== Plxnc1 (Plexin-C1) in Mus musculus [Q9QZC2] ==

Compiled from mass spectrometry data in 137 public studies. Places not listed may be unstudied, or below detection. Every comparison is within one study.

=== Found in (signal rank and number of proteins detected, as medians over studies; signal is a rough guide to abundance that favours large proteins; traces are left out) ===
  liver endothelial cells; rank 460 of 4100 (1 study)
  B cells; rank 780 of 7500 (1 study)
  liver sinusoidal endothelial cells; rank 880 of 6500 (1 study)
  thalamus; rank 1300 of 8800 (1 study)
  testis; rank 2400 of 9600 (2 studies, 870 to 3900)
  prefrontal cortex; rank 1800 of 5600 (4 studies, 1600 to 2800)
  large intestine; rank 2200 of 7300 (1 study)
  hypothalamus; rank 2100 of 6200 (6 studies, 920 to 3000)
  lung neutrophils; rank 1800 of 4200 (1 study)
  blood myeloid cells; rank 2200 of 6000 (1 study)
  preMegE bone marrow progenitors; rank 1800 of 4200 (1 study)
  bone marrow neutrophils; rank 1800 of 4000 (3 studies, 1500 to 2400)
  primary neurons; rank 2800 of 9200 (1 study)
  striatum; rank 2500 of 6500 (5 studies, 1500 to 2900)
  brain; rank 2400 of 6000 (29 studies, middle half 2200 to 3100)
  bone marrow-derived macrophages; rank 2500 of 6100 (5 studies, 1700 to 3800)
  hippocampus; rank 2400 of 5300 (22 studies, middle half 1800 to 3100)
  fetal liver HSPCs; rank 1900 of 3300 (1 study)
  preCFU-E bone marrow progenitors; rank 2200 of 4400 (1 study)
  cortex; rank 2900 of 6700 (1 study)
  preosteoclasts; rank 2600 of 5600 (1 study)
  spinal cord stem cell cultures; rank 3100 of 7700 (1 study)
  cortical neurons; rank 2700 of 5500 (4 studies, 2200 to 3900)
  bone marrow; rank 3400 of 7600 (2 studies, 1800 to 5000)
  cerebral cortex; rank 3200 of 6800 (6 studies, 1000 to 4100)
  dentate gyrus; rank 2800 of 4700 (1 study)
  circle of Willis; rank 2600 of 4000 (1 study)
  muscle; rank 2400 of 3500 (1 study)
  hippocampal neurons; rank 3500 of 7300 (2 studies, 2600 to 4400)
  nucleus accumbens; rank 3300 of 5400 (1 study)
  immortalized bone marrow-derived macrophages; rank 3600 of 6300 (1 study)
  cultured hippocampal neurons; rank 3000 of 4400 (1 study)
  spinal cord macrophages; rank 4200 of 8400 (1 study)
  CGR8 cells; rank 3600 of 6000 (1 study)
  Hoxb8-derived macrophages; rank 3400 of 5100 (2 studies, 2900 to 3900)
  IMG microglial cells; rank 4200 of 7700 (2 studies, 3300 to 5000)
  cortical neurons (Mus musculus with West Nile virus); rank 3300 of 4800 (1 study)
  embryonic fibroblasts; rank 4100 of 6400 (1 study)
  liver; rank 4600 of 7700 (10 studies, middle half 4200 to 5600)
  retina; rank 4500 of 7300 (1 study)
  kidney; rank 5000 of 9000 (2 studies, 3400 to 6500)
  Th2 cells; rank 4500 of 7100 (1 study)
  forebrain; rank 4700 of 7600 (1 study)
  lung; rank 4700 of 7400 (6 studies, 2000 to 6300)
  blood progenitor cells; rank 5400 of 8300 (1 study)
  BV-2 cells; rank 5300 of 8100 (1 study)
  ovary; rank 5500 of 7900 (1 study)

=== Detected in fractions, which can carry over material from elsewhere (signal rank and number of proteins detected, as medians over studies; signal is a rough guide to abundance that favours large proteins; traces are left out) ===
  brain, membranes; rank 440 of 4300 (2 studies, 370 to 500)
  bone marrow-derived macrophages, phagosomes; rank 420 of 2100 (1 study)
  cerebral cortex, synaptoneurosomes; rank 850 of 8600 (1 study)
  dermal microvascular endothelial cells, extracellular vesicles; rank 870 of 3300 (1 study)

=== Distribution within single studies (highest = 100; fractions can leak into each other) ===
  brain 100, liver 68, kidney 37
  brain 100, large intestine 98, bone marrow 46, lung 45, down to liver 36
  striatum 100, hippocampus 83, frontal cortex 79, septum 78, down to cerebellum 22

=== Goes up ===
  primary B cells from mouse lymph nodes | activated vs naive | 3.8-fold (n=3)
  B cells purified from lymph nodes of adult C57BL/6 mice | anti-CD40 (40 h) vs naive | quantified only in CD40 (n=3)
  B cells purified from lymph nodes of adult C57BL/6 mice | anti-CD40 + IL-4 (40 h) vs naive | quantified only in CD40 + IL-4 (n=3)
  B cells purified from lymph nodes of adult C57BL/6 mice | anti-IgM (40 h) vs naive | quantified only in IgM (n=3)
  B cells purified from lymph nodes of adult C57BL/6 mice | anti-IgM + anti-CD40 (40 h) vs naive | quantified only in IgM + CD40 (n=3); this study has 2 more such comparisons
  membrane fraction of bone marrow cells from INR leukemic mice co-cultured with bone marrow endothelial cells | Compound 27 Elovl1 inhibitor (7 days) vs vehicle | 4.1-fold (n=3)
  neutrophils differentiated from mouse Hoxb8 cells for 4 days vs mouse Hoxb8 cell-derived progenitors, before differentiation | day 4 neutrophils vs day 0 progenitors, control cells | 1.5-fold (n=3)
  MutuDC dendritic cell line from mouse | CpG vs mock | quantified only in CpG (n=3)

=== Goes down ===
  brain of C57BL/6J mice | 4 weeks vs 1 week of age | 1.7-fold (n=9)
  immortalized adult-derived mouse microglial (IMG) cells | LPS (24 h) vs untreated, in wild type cells | 1.8-fold (n=3)
  immortalized adult-derived mouse microglial (IMG) cells | LPS (24 h) vs untreated, in Kdm5b knockout cells | 1.7-fold (n=3)
  livers of adult female mice after 24 h fasting | hepatocyte Tsc1 knockout with RagA GTP vs wild type | 1.5-fold (n=4)
  allograft tumors of mouse melanoma cells grown in C57BL/6 mice | Ndufs4 knockout vs non-targeting control | 3.1-fold (n=4)
  oocyte-like cells (mini-oocytes) induced in culture from mouse embryonic stem cells vs fully grown oocytes collected from ovaries of mice | 4F mini-oocytes (day 21) vs in vivo fully grown oocytes | 2.8-fold (n=3)
  oocyte-like cells (mini-oocytes) induced in culture from mouse embryonic stem cells vs fully grown oocytes collected from ovaries of mice | 8F mini-oocytes (day 21) vs in vivo fully grown oocytes | 2.9-fold (n=3)

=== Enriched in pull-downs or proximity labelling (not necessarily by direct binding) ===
  primary hippocampal neurons from wild-type neonatal mice cultured to DIV12, biotinylated by antibody-guided proximity labeling | anti-IgLON5 antibody-induced IgLON5 cluster proximity labeling vs control IgG labeling | 2.8-fold (n=4)

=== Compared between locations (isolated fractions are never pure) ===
  Mus musculus | cerebellum vs frontal cortex | 3.5-fold lower (n=8)
  Mus musculus | kidney vs brain | 5.8-fold lower (n=2)
  Mus musculus | kidney vs brain | 2.7-fold lower (n=2)
  Mus musculus | liver vs brain | 2.9-fold lower (n=2)
  Mus musculus | liver vs brain | 1.5-fold lower (n=2)

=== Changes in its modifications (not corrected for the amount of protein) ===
  S984 phosphorylation (Q9QZC2): cortex of 4-6 week-old mice | TrkC D240A;D242A knock-in vs wild type | 1.3-fold lower (n=4)
  S984 phosphorylation (Q9QZC2): hippocampus of adult male C57BL/6N mice | pilocarpine-induced status epilepticus vs mock treatment, both 4 h after, diazepam given to both | 1.6-fold higher (n=4)